== AVT6 – Vacuolar amino acid transporter 6, Saccharomyces cerevisiae [P40074] ==

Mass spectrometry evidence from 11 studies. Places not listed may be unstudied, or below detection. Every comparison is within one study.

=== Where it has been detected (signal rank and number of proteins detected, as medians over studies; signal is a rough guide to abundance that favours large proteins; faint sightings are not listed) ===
cultured cells — no. 2000 of 3800 (5 studies, 1000 to 2900)

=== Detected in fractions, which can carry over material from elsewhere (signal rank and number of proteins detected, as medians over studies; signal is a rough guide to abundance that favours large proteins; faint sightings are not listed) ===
cultured cells, vacuolar membrane — no. 470 of 2600 (1 study)
cultured cells, carbonate-washed membranes — no. 860 of 2900 (1 study)

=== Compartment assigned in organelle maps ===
vacuole — yeast cells

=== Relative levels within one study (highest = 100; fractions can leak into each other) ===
fractions of cultured cells: carbonate-washed membranes 100, ER membranes, Rtn1 immunoisolation 61, crude membranes 51, whole 19

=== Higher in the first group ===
tunicamycin (4 h) vs untreated [wild-type Saccharomyces cerevisiae cells grown in SCD medium]: 2.8-fold (n=4)
tunicamycin (4 h) vs untreated, in rpn4 deletion cells [wild-type Saccharomyces cerevisiae cells grown in SCD medium]: 1.8-fold (n=4)

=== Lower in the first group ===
desiccated and rehydrated soluble fraction vs total lysate [clarified lysate of Saccharomyces cerevisiae BY4742 cells from log-phase culture]: quantified only in total lysate (n=3)